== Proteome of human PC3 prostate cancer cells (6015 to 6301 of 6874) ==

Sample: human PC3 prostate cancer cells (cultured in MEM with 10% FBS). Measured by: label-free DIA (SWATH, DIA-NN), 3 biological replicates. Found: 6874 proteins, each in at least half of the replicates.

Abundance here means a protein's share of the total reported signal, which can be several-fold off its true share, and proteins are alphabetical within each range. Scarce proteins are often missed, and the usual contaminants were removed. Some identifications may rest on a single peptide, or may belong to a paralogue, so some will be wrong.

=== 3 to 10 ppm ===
{"symbol": "ABHD4", "name": "(Lyso)-N-acylphosphatidylethanolamine lipase"}
{"symbol": "ABHD5", "name": "1-acylglycerol-3-phosphate O-acyltransferase ABHD5"}
{"symbol": "ABL1", "name": "Tyrosine-protein kinase ABL1"}
{"symbol": "ACE", "name": "Angiotensin-converting enzyme"}
{"symbol": "ACTR3B", "name": "Actin-related protein 3B"}
{"symbol": "ACTR8", "name": "Actin-related protein 8"}
{"symbol": "ADGRG6", "name": "Adhesion G-protein coupled receptor G6"}
{"symbol": "AFG1L", "name": "AFG1-like ATPase"}
{"symbol": "AFTPH", "name": "Aftiphilin"}
{"symbol": "AJUBA", "name": "LIM domain-containing protein ajuba"}
{"symbol": "ALAS1", "name": "5-aminolevulinate synthase, non-specific, mitochondrial"}
{"symbol": "ALDH1L2", "name": "Mitochondrial 10-formyltetrahydrofolate dehydrogenase"}
{"symbol": "ALDH2", "name": "Aldehyde dehydrogenase, mitochondrial"}
{"symbol": "ALG14", "name": "UDP-N-acetylglucosamine transferase subunit ALG14"}
{"symbol": "ANAPC16", "name": "Anaphase-promoting complex subunit 16"}
{"symbol": "ANTXR1", "name": "Anthrax toxin receptor 1"}
{"symbol": "AP1S3", "name": "AP-1 complex subunit sigma-3"}
{"symbol": "AP4E1", "name": "AP-4 complex subunit epsilon-1"}
{"symbol": "AP4M1", "name": "AP-4 complex subunit mu-1"}
{"symbol": "APOE", "name": "Apolipoprotein E"}
{"symbol": "ARAP3", "name": "Arf-GAP with Rho-GAP domain, ANK repeat and PH domain-containing protein 3"}
{"symbol": "ARID4B", "name": "AT-rich interactive domain-containing protein 4B"}
{"symbol": "ARL6", "name": "ADP-ribosylation factor-like protein 6"}
{"symbol": "ARNT", "name": "Aryl hydrocarbon receptor nuclear translocator"}
{"symbol": "ARR3", "name": "Arrestin-C"}
{"symbol": "ARSD", "name": "Arylsulfatase D"}
{"symbol": "ASAP3", "name": "Arf-GAP with SH3 domain, ANK repeat and PH domain-containing protein 3"}
{"symbol": "ATP13A3", "name": "Polyamine-transporting ATPase 13A3"}
{"symbol": "AZGP1", "name": "Zinc-alpha-2-glycoprotein"}
{"symbol": "B3GNT3", "name": "N-acetyllactosaminide beta-1,3-N-acetylglucosaminyltransferase 3"}
{"symbol": "BAP1", "name": "Ubiquitin carboxyl-terminal hydrolase BAP1"}
{"symbol": "BOK", "name": "Bcl-2-related ovarian killer protein"}
{"symbol": "BST2", "name": "Bone marrow stromal antigen 2"}
{"symbol": "BTBD2", "name": "BTB/POZ domain-containing protein 2"}
{"symbol": "C19orf12", "name": "Protein C19orf12"}
{"symbol": "C1orf50", "name": "Uncharacterized protein C1orf50"}
{"symbol": "C2CD2L", "name": "Phospholipid transfer protein C2CD2L"}
{"symbol": "C2orf69", "name": "Mitochondrial protein C2orf69"}
{"symbol": "C2orf76", "name": "UPF0538 protein C2orf76"}
{"symbol": "C3orf38", "name": "Uncharacterized protein C3orf38"}
{"symbol": "C9orf72", "name": "Guanine nucleotide exchange factor C9orf72"}
{"symbol": "CACUL1", "name": "CDK2-associated and cullin domain-containing protein 1"}
{"symbol": "CADM4", "name": "Cell adhesion molecule 4"}
{"symbol": "CAMLG", "name": "Guided entry of tail-anchored proteins factor CAMLG"}
{"symbol": "CCDC71L", "name": "Coiled-coil domain-containing protein 71L"}
{"symbol": "CCDC88C", "name": "Protein Daple"}
{"symbol": "CD276", "name": "CD276 antigen"}
{"symbol": "CDC42EP1", "name": "Cdc42 effector protein 1"}
{"symbol": "CDC45", "name": "Cell division control protein 45 homolog"}
{"symbol": "CDCA8", "name": "Borealin"}
{"symbol": "CDK13", "name": "Cyclin-dependent kinase 13"}
{"symbol": "CDK18", "name": "Cyclin-dependent kinase 18"}
{"symbol": "CENPL", "name": "Centromere protein L"}
{"symbol": "CEP170B", "name": "Centrosomal protein of 170 kDa protein B"}
{"symbol": "CEP44", "name": "Centrosomal protein of 44 kDa"}
{"symbol": "CFAP418", "name": "Cilia- and flagella-associated protein 418"}
{"symbol": "CHAC2", "name": "Glutathione-specific gamma-glutamylcyclotransferase 2"}
{"symbol": "CHAF1B", "name": "Chromatin assembly factor 1 subunit B"}
{"symbol": "CIZ1", "name": "Cip1-interacting zinc finger protein"}
{"symbol": "CLN3", "name": "Battenin"}
{"symbol": "CMC2", "name": "COX assembly mitochondrial protein 2 homolog"}
{"symbol": "COMMD5", "name": "COMM domain-containing protein 5"}
{"symbol": "COQ10B", "name": "Coenzyme Q-binding protein COQ10 homolog B, mitochondrial"}
{"symbol": "COQ8B", "name": "Atypical kinase COQ8B, mitochondrial"}
{"symbol": "CORO2A", "name": "Coronin-2A"}
{"symbol": "COX17", "name": "Cytochrome c oxidase copper chaperone"}
{"symbol": "CRCP", "name": "DNA-directed RNA polymerase III subunit RPC9"}
{"symbol": "CUEDC1", "name": "CUE domain-containing protein 1"}
{"symbol": "DAB2IP", "name": "Disabled homolog 2-interacting protein"}
{"symbol": "DDX55", "name": "ATP-dependent RNA helicase DDX55"}
{"symbol": "DENND11", "name": "DENN domain-containing protein 11"}
{"symbol": "DGKH", "name": "Diacylglycerol kinase eta"}
{"symbol": "DHRS13", "name": "Dehydrogenase/reductase SDR family member 13"}
{"symbol": "DMD", "name": "Dystrophin"}
{"symbol": "DNAJC21", "name": "DnaJ homolog subfamily C member 21"}
{"symbol": "DSC2", "name": "Desmocollin-2"}
{"symbol": "DSCC1", "name": "Sister chromatid cohesion protein DCC1"}
{"symbol": "DYNLT1", "name": "Dynein light chain Tctex-type 1"}
{"symbol": "E2F4", "name": "Transcription factor E2F4"}
{"symbol": "EFNB1", "name": "Ephrin-B1"}
{"symbol": "EIF2AK3", "name": "Eukaryotic translation initiation factor 2-alpha kinase 3"}
{"symbol": "EIF4ENIF1", "name": "Eukaryotic translation initiation factor 4E transporter"}
{"symbol": "ELOA", "name": "Elongin-A"}
{"symbol": "EMSY", "name": "BRCA2-interacting transcriptional repressor EMSY"}
{"symbol": "ENTPD5", "name": "Nucleoside diphosphate phosphatase ENTPD5"}
{"symbol": "EPB41L5", "name": "Band 4.1-like protein 5"}
{"symbol": "ERCC4", "name": "DNA repair endonuclease XPF"}
{"symbol": "ESS2", "name": "Splicing factor ESS-2 homolog"}
{"symbol": "EXT1", "name": "Exostosin-1"}
{"symbol": "FAM111B", "name": "Serine protease FAM111B"}
{"symbol": "FAM234A", "name": "Protein FAM234A"}
{"symbol": "FARP1", "name": "FERM, ARHGEF and pleckstrin domain-containing protein 1"}
{"symbol": "FBLN1", "name": "Fibulin-1"}
{"symbol": "FBXO28", "name": "F-box only protein 28"}
{"symbol": "FEM1B", "name": "Protein fem-1 homolog B"}
{"symbol": "FGGY", "name": "FGGY carbohydrate kinase domain-containing protein"}
{"symbol": "FHL3", "name": "Four and a half LIM domains protein 3"}
{"symbol": "FIG4", "name": "Polyphosphoinositide phosphatase"}
{"symbol": "FIGNL1", "name": "Fidgetin-like protein 1"}
{"symbol": "FOXRED2", "name": "FAD-dependent oxidoreductase domain-containing protein 2"}
{"symbol": "FPGT", "name": "Fucose-1-phosphate guanylyltransferase"}
{"symbol": "FUNDC1", "name": "FUN14 domain-containing protein 1"}
{"symbol": "GALT", "name": "Galactose-1-phosphate uridylyltransferase"}
{"symbol": "GDE1", "name": "Glycerophosphodiester phosphodiesterase 1"}
{"symbol": "GEMIN8", "name": "Gem-associated protein 8"}
{"symbol": "GGA2", "name": "ADP-ribosylation factor-binding protein GGA2"}
{"symbol": "GLIPR2", "name": "Golgi-associated plant pathogenesis-related protein 1"}
{"symbol": "GPAT4", "name": "Glycerol-3-phosphate acyltransferase 4"}
{"symbol": "GPATCH11", "name": "G patch domain-containing protein 11"}
{"symbol": "GPC1", "name": "Glypican-1"}
{"symbol": "GPR180", "name": "Integral membrane protein GPR180"}
{"symbol": "GRAMD1A", "name": "Protein Aster-A"}
{"symbol": "GTPBP2", "name": "GTP-binding protein 2"}
{"symbol": "GUF1", "name": "Translation factor GUF1, mitochondrial"}
{"symbol": "GXYLT1", "name": "Glucoside xylosyltransferase 1"}
{"symbol": "HOOK2", "name": "Protein Hook homolog 2"}
{"symbol": "IGFBP6", "name": "Insulin-like growth factor-binding protein 6"}
{"symbol": "ISG20L2", "name": "Interferon-stimulated 20 kDa exonuclease-like 2"}
{"symbol": "JAK1", "name": "Tyrosine-protein kinase JAK1"}
{"symbol": "JCAD", "name": "Junctional cadherin 5-associated protein"}
{"symbol": "JMJD8", "name": "JmjC domain-containing protein 8"}
{"symbol": "KANSL3", "name": "KAT8 regulatory NSL complex subunit 3"}
{"symbol": "KAT8", "name": "Histone acetyltransferase KAT8"}
{"symbol": "KCTD15", "name": "BTB/POZ domain-containing protein KCTD15"}
{"symbol": "KDM1B", "name": "Lysine-specific histone demethylase 2"}
{"symbol": "KHDC4", "name": "KH homology domain-containing protein 4"}
{"symbol": "KIF7", "name": "Kinesin-like protein KIF7"}
{"symbol": "KLHL11", "name": "Kelch-like protein 11"}
{"symbol": "KRIT1", "name": "Krev interaction trapped protein 1"}
{"symbol": "L3MBTL2", "name": "Lethal(3)malignant brain tumor-like protein 2"}
{"symbol": "LDAF1", "name": "Lipid droplet assembly factor 1"}
{"symbol": "LDB1", "name": "LIM domain-binding protein 1"}
{"symbol": "LDLRAP1", "name": "Low density lipoprotein receptor adapter protein 1"}
{"symbol": "LOXL2", "name": "Lysyl oxidase homolog 2"}
{"symbol": "LRRC1", "name": "Leucine-rich repeat-containing protein 1"}
{"symbol": "LRRC8D", "name": "Volume-regulated anion channel subunit LRRC8D"}
{"symbol": "MADD", "name": "MAP kinase-activating death domain protein"}
{"symbol": "MAN2C1", "name": "Alpha-mannosidase 2C1"}
{"symbol": "MAP3K6", "name": "Mitogen-activated protein kinase kinase kinase 6"}
{"symbol": "MAP9", "name": "Microtubule-associated protein 9"}
{"symbol": "MAPDA", "name": "N6-Methyl-AMP deaminase"}
{"symbol": "MAPK8", "name": "Mitogen-activated protein kinase 8"}
{"symbol": "MARF1", "name": "Meiosis regulator and mRNA stability factor 1"}
{"symbol": "MAST4", "name": "Microtubule-associated serine/threonine-protein kinase 4"}
{"symbol": "MED4", "name": "Mediator of RNA polymerase II transcription subunit 4"}
{"symbol": "MEST", "name": "Mesoderm-specific transcript homolog protein"}
{"symbol": "MFSD6", "name": "Major facilitator superfamily domain-containing protein 6"}
{"symbol": "MMAA", "name": "Methylmalonic aciduria type A protein, mitochondrial"}
{"symbol": "MMACHC", "name": "Cyanocobalamin reductase / alkylcobalamin dealkylase"}
{"symbol": "MOCOS", "name": "Molybdenum cofactor sulfurase"}
{"symbol": "MOCS1", "name": "Molybdenum cofactor biosynthesis protein 1"}
{"symbol": "MPP1", "name": "55 kDa erythrocyte membrane protein"}
{"symbol": "MPV17", "name": "Mitochondrial inner membrane protein Mpv17"}
{"symbol": "MRS2", "name": "Magnesium transporter MRS2 homolog, mitochondrial"}
{"symbol": "MTFR1", "name": "Mitochondrial fission regulator 1"}
{"symbol": "MTFR1L", "name": "Mitochondrial fission regulator 1-like"}
{"symbol": "MTHFR", "name": "Methylenetetrahydrofolate reductase (NADPH)"}
{"symbol": "MTMR3", "name": "Phosphatidylinositol-3,5-bisphosphate 3-phosphatase MTMR3"}
{"symbol": "MTRR", "name": "Methionine synthase reductase"}
{"symbol": "NCAPD3", "name": "Condensin-2 complex subunit D3"}
{"symbol": "NDE1", "name": "Nuclear distribution protein nudE homolog 1"}
{"symbol": "NDEL1", "name": "Nuclear distribution protein nudE-like 1"}
{"symbol": "NDUFB7", "name": "NADH dehydrogenase [ubiquinone] 1 beta subcomplex subunit 7"}
{"symbol": "NDUFV3", "name": "NADH dehydrogenase [ubiquinone] flavoprotein 3, mitochondrial"}
{"symbol": "NEIL2", "name": "Endonuclease 8-like 2"}
{"symbol": "NEXN", "name": "Nexilin"}
{"symbol": "NFRKB", "name": "Nuclear factor related to kappa-B-binding protein"}
{"symbol": "NFYA", "name": "Nuclear transcription factor Y subunit alpha"}
{"symbol": "NOL8", "name": "Nucleolar protein 8"}
{"symbol": "NOPCHAP1", "name": "NOP protein chaperone 1"}
{"symbol": "NSD2", "name": "Histone-lysine N-methyltransferase NSD2"}
{"symbol": "NSRP1", "name": "Nuclear speckle splicing regulatory protein 1"}
{"symbol": "NSUN6", "name": "tRNA (cytosine(72)-C(5))-methyltransferase NSUN6"}
{"symbol": "NUDT1", "name": "Oxidized purine nucleoside triphosphate hydrolase"}
{"symbol": "NUDT15", "name": "Nucleotide triphosphate diphosphatase NUDT15"}
{"symbol": "NUF2", "name": "Kinetochore protein Nuf2"}
{"symbol": "PANK3", "name": "Pantothenate kinase 3"}
{"symbol": "PBLD", "name": "Phenazine biosynthesis-like domain-containing protein"}
{"symbol": "PBX1", "name": "Pre-B-cell leukemia transcription factor 1"}
{"symbol": "PCDHB8/PCDHB4", "name": "Protocadherin beta-8"}
{"symbol": "PCF11", "name": "Pre-mRNA cleavage complex 2 protein Pcf11"}
{"symbol": "PCNT", "name": "Pericentrin"}
{"symbol": "PDCD2", "name": "Programmed cell death protein 2"}
{"symbol": "PDSS2", "name": "All trans-polyprenyl-diphosphate synthase PDSS2"}
{"symbol": "PHF23", "name": "PHD finger protein 23"}
{"symbol": "PIGA", "name": "Phosphatidylinositol N-acetylglucosaminyltransferase subunit A"}
{"symbol": "PIK3C2B", "name": "Phosphatidylinositol 4-phosphate 3-kinase C2 domain-containing subunit beta"}
{"symbol": "PLA2G15", "name": "Lysosomal phospholipase A and acyltransferase"}
{"symbol": "PLD1", "name": "Phospholipase D1"}
{"symbol": "PLEKHA1", "name": "Pleckstrin homology domain-containing family A member 1"}
{"symbol": "PLXNB1", "name": "Plexin-B1"}
{"symbol": "POLE2", "name": "DNA polymerase epsilon subunit 2"}
{"symbol": "POLE4", "name": "DNA polymerase epsilon subunit 4"}
{"symbol": "POMK", "name": "Protein O-mannose kinase"}
{"symbol": "POU2F1", "name": "POU domain, class 2, transcription factor 1"}
{"symbol": "PPCDC", "name": "Phosphopantothenoylcysteine decarboxylase"}
{"symbol": "PPIP5K1", "name": "Inositol hexakisphosphate and diphosphoinositol-pentakisphosphate kinase 1"}
{"symbol": "PPP1R11", "name": "E3 ubiquitin-protein ligase PPP1R11"}
{"symbol": "PPP1R9A", "name": "Neurabin-1"}
{"symbol": "PRKAB2", "name": "5'-AMP-activated protein kinase subunit beta-2"}
{"symbol": "PRKAR1B", "name": "cAMP-dependent protein kinase type I-beta regulatory subunit"}
{"symbol": "PRXL2C", "name": "Peroxiredoxin-like 2C"}
{"symbol": "PTAR1", "name": "Protein prenyltransferase alpha subunit repeat-containing protein 1"}
{"symbol": "PTPRE", "name": "Receptor-type tyrosine-protein phosphatase epsilon"}
{"symbol": "PUS3", "name": "tRNA pseudouridine(38/39) synthase"}
{"symbol": "PUS7L", "name": "Pseudouridylate synthase PUS7L"}
{"symbol": "PYGO2", "name": "Pygopus homolog 2"}
{"symbol": "R3HDM2", "name": "R3H domain-containing protein 2"}
{"symbol": "RAB30", "name": "Ras-related protein Rab-30"}
{"symbol": "RAD1", "name": "Cell cycle checkpoint protein RAD1"}
{"symbol": "RAD54B", "name": "DNA repair and recombination protein RAD54B"}
{"symbol": "RALGAPA2", "name": "Ral GTPase-activating protein subunit alpha-2"}
{"symbol": "RAPH1", "name": "Ras-associated and pleckstrin homology domains-containing protein 1"}
{"symbol": "RBM45", "name": "RNA-binding protein 45"}
{"symbol": "RBMXL1", "name": "RNA binding motif protein, X-linked-like-1"}
{"symbol": "RFX2", "name": "DNA-binding protein RFX2"}
{"symbol": "RIMKLA", "name": "N-acetylaspartylglutamate synthase A"}
{"symbol": "RIPK4", "name": "Receptor-interacting serine/threonine-protein kinase 4"}
{"symbol": "RND3", "name": "Rho-related GTP-binding protein RhoE"}
{"symbol": "RPP25", "name": "Ribonuclease P protein subunit p25"}
{"symbol": "RUFY3", "name": "Protein RUFY3"}
{"symbol": "RUSC1", "name": "AP-4 complex accessory subunit RUSC1"}
{"symbol": "RXRA", "name": "Retinoic acid receptor RXR-alpha"}
{"symbol": "SAMD4B", "name": "Protein Smaug homolog 2"}
{"symbol": "SDCBP", "name": "Syntenin-1"}
{"symbol": "SEC14L4", "name": "SEC14-like protein 4"}
{"symbol": "SELENOO", "name": "Protein adenylyltransferase SelO, mitochondrial"}
{"symbol": "SERPINE1", "name": "Plasminogen activator inhibitor 1"}
{"symbol": "SH2D4A", "name": "SH2 domain-containing protein 4A"}
{"symbol": "SH3BP4", "name": "SH3 domain-binding protein 4"}
{"symbol": "SIAH2/SIAH1", "name": "E3 ubiquitin-protein ligase SIAH2"}
{"symbol": "SIN3B", "name": "Paired amphipathic helix protein Sin3b"}
{"symbol": "SIPA1L3", "name": "Signal-induced proliferation-associated 1-like protein 3"}
{"symbol": "SIRPA", "name": "Tyrosine-protein phosphatase non-receptor type substrate 1"}
{"symbol": "SLC6A9", "name": "Sodium- and chloride-dependent glycine transporter 1"}
{"symbol": "SLC7A11", "name": "Cystine/glutamate transporter"}
{"symbol": "SNUPN", "name": "Snurportin-1"}
{"symbol": "SNX33", "name": "Sorting nexin-33"}
{"symbol": "SOWAHC", "name": "Ankyrin repeat domain-containing protein SOWAHC"}
{"symbol": "ST7", "name": "Suppressor of tumorigenicity 7 protein"}
{"symbol": "STEEP1", "name": "STING ER exit protein"}
{"symbol": "STRADA", "name": "STE20-related kinase adapter protein alpha"}
{"symbol": "STX1A", "name": "Syntaxin-1A"}
{"symbol": "SYNGR3", "name": "Synaptogyrin-3"}
{"symbol": "SYNM", "name": "Synemin"}
{"symbol": "TAF4", "name": "Transcription initiation factor TFIID subunit 4"}
{"symbol": "TAF5L", "name": "TAF5-like RNA polymerase II p300/CBP-associated factor-associated factor 65 kDa subunit 5L"}
{"symbol": "TANGO2", "name": "Transport and Golgi organization protein 2 homolog"}
{"symbol": "TANGO6", "name": "Transport and Golgi organization protein 6 homolog"}
{"symbol": "TANK", "name": "TRAF family member-associated NF-kappa-B activator"}
{"symbol": "TARBP2", "name": "RISC-loading complex subunit TARBP2"}
{"symbol": "TCTN3", "name": "Tectonic-3"}
{"symbol": "TEFM", "name": "Transcription elongation factor, mitochondrial"}
{"symbol": "TERF2", "name": "Telomeric repeat-binding factor 2"}
{"symbol": "TGFBR2", "name": "TGF-beta receptor type-2"}
{"symbol": "TIMM8A", "name": "Mitochondrial import inner membrane translocase subunit Tim8 A"}
{"symbol": "TIMP2", "name": "Metalloproteinase inhibitor 2"}
{"symbol": "TLE5", "name": "TLE family member 5"}
{"symbol": "TMBIM6", "name": "Bax inhibitor 1"}
{"symbol": "TMEM177", "name": "Transmembrane protein 177"}
{"symbol": "TNRC6A", "name": "Trinucleotide repeat-containing gene 6A protein"}
{"symbol": "TOR2A", "name": "Torsin-2A"}
{"symbol": "TRAPPC13", "name": "Trafficking protein particle complex subunit 13"}
{"symbol": "TRIM4", "name": "E3 ubiquitin-protein ligase TRIM4"}
{"symbol": "TRIP6", "name": "Thyroid receptor-interacting protein 6"}
{"symbol": "TRPS1", "name": "Zinc finger transcription factor Trps1"}
{"symbol": "TSC1", "name": "Hamartin"}
{"symbol": "TSC22D2", "name": "TSC22 domain family protein 2"}
{"symbol": "TSC22D4", "name": "TSC22 domain family protein 4"}
{"symbol": "TSEN15", "name": "tRNA-splicing endonuclease subunit Sen15"}
{"symbol": "TSEN2", "name": "tRNA-splicing endonuclease subunit Sen2"}
{"symbol": "TTF2", "name": "Transcription termination factor 2"}
{"symbol": "TUBGCP6", "name": "Gamma-tubulin complex component 6"}
{"symbol": "TXNDC16", "name": "Thioredoxin domain-containing protein 16"}
{"symbol": "UBA7", "name": "Ubiquitin-like modifier-activating enzyme 7"}
{"symbol": "VPS26C", "name": "Vacuolar protein sorting-associated protein 26C"}
{"symbol": "WAPL", "name": "Wings apart-like protein homolog"}
{"symbol": "WDR73", "name": "Integrator complex assembly factor WDR73"}
{"symbol": "WWP1", "name": "NEDD4-like E3 ubiquitin-protein ligase WWP1"}
{"symbol": "XPC", "name": "DNA repair protein complementing XP-C cells"}
{"symbol": "ZBTB8OS", "name": "Protein archease"}
{"symbol": "ZC3H4", "name": "Zinc finger CCCH domain-containing protein 4"}
{"symbol": "ZCCHC24", "name": "Zinc finger CCHC domain-containing protein 24"}
{"symbol": "ZCCHC4", "name": "rRNA N(6)-adenosine-methyltransferase ZCCHC4"}
{"symbol": "ZFP36L1", "name": "mRNA decay activator protein ZFP36L1"}
{"symbol": "ZFYVE16", "name": "Zinc finger FYVE domain-containing protein 16"}
{"symbol": "ZNF281", "name": "Zinc finger protein 281"}